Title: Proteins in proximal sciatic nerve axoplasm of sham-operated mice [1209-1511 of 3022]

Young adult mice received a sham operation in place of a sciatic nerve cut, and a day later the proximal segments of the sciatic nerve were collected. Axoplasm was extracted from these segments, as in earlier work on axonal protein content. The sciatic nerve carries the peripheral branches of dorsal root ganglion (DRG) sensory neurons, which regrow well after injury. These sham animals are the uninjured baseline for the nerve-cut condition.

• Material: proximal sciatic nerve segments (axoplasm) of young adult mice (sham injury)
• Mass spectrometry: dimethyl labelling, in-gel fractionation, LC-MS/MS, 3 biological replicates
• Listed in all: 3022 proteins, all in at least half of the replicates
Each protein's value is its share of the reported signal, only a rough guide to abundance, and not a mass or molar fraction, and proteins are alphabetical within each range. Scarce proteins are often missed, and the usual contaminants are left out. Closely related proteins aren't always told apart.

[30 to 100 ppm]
• Abca9
• Abce1
• Ablim1
• Aco2
• Acy3
• Adh1
• Ado
• Adprh
• Adprs
• Adss1
• Aif1l
• Ankfy1
• Anxa6
• App
• Arhgef12
• Arih1
• Arl2
• Armc6
• Arpc1a
• Arpin
• Arrb1
• Asap1
• Atp6v1g1
• Bag5
• Basp1
• Bicd1
• Bles03
• Bub3
• Bzw2
• C1qb
• C1qc
• Cad
• Caprin1
• Carhsp1
• Cask
• Casq1
• Cav2
• Ccdc124
• Cd151
• Cd82
• Cda
• Cdk5
• Cfi
• Chmp1b2
• Ciapin1
• Cirbp
• Clec16a
• Clu
• Cmpk2
• Cnn2
• Coasy
• Col3a1
• Col6a2
• Cpne2
• Cpped1
• Crabp1
• Crip1
• Crk
• Cryzl1
• Csnk2b
• Cst3
• Ctsz
• Cttnbp2nl
• Cygb
• Dcun1d1
• Ddc
• Denr
• Diras1
• Drg1
• Dst
• Dtd2
• Dynlt1
• Eif1ax/Eif1a
• Eif2a
• Eif2b1
• Eif2s2
• Eif3k
• Eif4b
• Eif5a2
• Enah
• Endod1
• Enoph1
• ENSMUSP00000009425
• ENSMUSP00000020904
• ENSMUSP00000026289
• ENSMUSP00000026890
• ENSMUSP00000029303
• ENSMUSP00000029639
• ENSMUSP00000031841
• ENSMUSP00000033025
• ENSMUSP00000033040
• ENSMUSP00000038845
• ENSMUSP00000043123
• ENSMUSP00000044903
• ENSMUSP00000045955
• ENSMUSP00000069851
• ENSMUSP00000081541
• ENSMUSP00000081953
• ENSMUSP00000098041
• ENSMUSP00000099002
• ENSMUSP00000107469
• ENSMUSP00000110091
• ENSMUSP00000112551
• ENSMUSP00000116360
• ENSMUSP00000118555
• ENSMUSP00000121161
• ENSMUSP00000127274
• ENSMUSP00000133076
• ENSMUSP00000137854
• ENSMUSP00000141869
• Eps15l1
• Faf1
• Faim
• Fbn1
• Fermt3
• Fgf13
• Fhl3
• Fkbp5
• Fntb
• G3bp2
• Galm
• Gapvd1
• Gbp7
• Gclc
• Gdap1l1
• Get3
• Gfus
• Gga1
• Ggct
• Ggps1
• Gimap4
• Gipc1
• Git1
• Gmpr2
• Gmps
• Got2
• Gpx3
• Gsk3a
• Gsk3b
• Hcfc1
• Hdgfl3
• Hint3
• Hmgb3
• Hnrnpm
• Hnrnpul1
• Hspe1
• Iars1
• Ilf2
• Ilf3
• Ipo13
• Kifbp
• Lgalsl
• Lims2
• Lpp
• Lsm6
• Lypla2
• Lzic
• Manf
• Map2k6
• Mapk14
• Matr3
• Mme
• Mob1a/Mob1b
• Mob4
• Mpi
• Mrc1
• Msra
• Mtr
• Mtrex
• Mvd
• Mybpc2
• Myg1
• Naa50
• Necap2
• Nek9
• Nif3l1
• Nmt1
• Nrip2
• Nudt16l1
• Nudt21
• Oga
• Osbpl3
• Otud7b
• Palm
• Parp4
• Pcna
• Pcnp
• Pcyt1a
• Pdcd10
• Pdcd5
• Pde6d
• Pdlim1
• Pdlim4
• Pdlim5
• Pdxdc1
• Pex19
• Pfdn5
• Pgm2
• Pir
• Pithd1
• Pitpnb
• Plcd1
• Plekhb1
• Pmm2
• Ppcs
• Ppm1e
• Ppp1r21
• Ppp2r5b
• Ppp2r5e
• Ppp6c
• Prkacb
• Prkar1a
• Prkg1
• Prps1
• Prps2
• Prune1
• Prune2
• Psmb8
• Psmd9
• Psmf1
• Ptma
• Rab21
• Rab5a
• Rab5b
• Rab8a
• Rad23a
• Rap1gds1
• Rexo2
• Rfk
• Rheb
• Rhog
• Rnf14
• Rpl10/Rpl10l
• Rpl18
• Rpl18a
• Rpl35
• Rps10
• Rps11
• Rps14
• Rps28
• Rps6ka3
• Rps8
• Rtn1
• Rtn4
• RTRAF
• S100a16
• Scfd1
• Sdc4
• Serpinf2
• Sh3bgrl2
• Sh3gl1
• Sirpa
• Smad2
• Smc3
• Sms
• Sncb
• Snf8
• Snrpa
• Snrpd3
• Snrpg
• Snx27
• Snx4
• Sorbs2
• Sorbs3
• Sos1
• Sparc
• Srsf2
• Srsf5
• Stam
• Stk24
• Stx1b
• Susd2
• Taok1
• Tbc1d15
• Tcp11l1
• Tiprl
• Tma7
• Tmod3
• Tnnc2
• Tollip
• Tom1
• Tsg101
• Ttc1
• Ttc9
• Uba5
• Ube2z
• Ube4b
• Ubr1
• Ubxn6
• Ufm1
• Urod
• Usp15
• Usp47
• Vdac1
• Vps4b
• Vps50
• Vta1
• Vtn
• Wasf2
• Wasl
• Wdr7
• Yjefn3
• Zpr1